**YBL055C, Deoxyribonuclease Tat-D, Saccharomyces cerevisiae**

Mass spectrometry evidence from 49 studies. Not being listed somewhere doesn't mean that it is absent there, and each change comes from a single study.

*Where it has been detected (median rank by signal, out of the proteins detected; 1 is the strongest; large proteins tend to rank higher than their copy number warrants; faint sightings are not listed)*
cultured cells; rank 1800 of 3600 (47 studies, middle half 1500 to 2100)

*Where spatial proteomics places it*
cytosol; yeast cells

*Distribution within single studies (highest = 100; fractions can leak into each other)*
fractions of cultured cells: cytosol 100, 3,000 g pellet 25, 1,000 g pellet 18, 24,000 g pellet 15, down to 6,000 g pellet 7

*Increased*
nitrogen limitation (C/N 30) vs carbon limitation — Saccharomyces cerevisiae chemostat cultures at dilution rate 0.2 per hour — 1.7× (n=2)
nitrogen limitation (C/N 50) vs carbon limitation — Saccharomyces cerevisiae chemostat cultures at dilution rate 0.2 per hour — 3× (n=2)
nitrogen limitation (C/N 115) vs carbon limitation — Saccharomyces cerevisiae chemostat cultures at dilution rate 0.2 per hour — 2.9× (n=2)
0.45 mM H2O2 (15 min) vs untreated, monosome fraction — sucrose gradient fractions of formaldehyde-crosslinked cytoplasmic extracts from Saccharomyces cerevisiae BY4741 cells — 3.2× (n=4)
10 mM 3-AT (15 min) vs untreated, monosome fraction — sucrose gradient fractions of formaldehyde-crosslinked cytoplasmic extracts from Saccharomyces cerevisiae BY4741 cells — 6.4× (n=4)
desiccated and rehydrated soluble fraction vs total lysate — clarified lysate of Saccharomyces cerevisiae BY4742 cells from log-phase culture — 2× (n=3)
prior heat shock vs no heat shock, 1 h glucose starvation — haploid Saccharomyces cerevisiae cells grown in SCD medium — 1.7× (n=4)
prior heat shock vs no heat shock, 1 h glucose starvation with antimycin A — haploid Saccharomyces cerevisiae cells grown in SCD medium — 1.6× (n=4)